Sus scrofa TPCN2 (Uncharacterized protein)

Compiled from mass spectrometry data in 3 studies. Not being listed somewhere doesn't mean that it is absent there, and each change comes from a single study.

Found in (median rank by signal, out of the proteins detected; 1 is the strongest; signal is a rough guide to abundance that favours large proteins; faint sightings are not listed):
- kidney [rank 1500 of 3300 (1 study)]
- endometrium [rank 2200 of 5100 (1 study)]
- anterior pituitary cells [rank 3900 of 6400 (1 study)]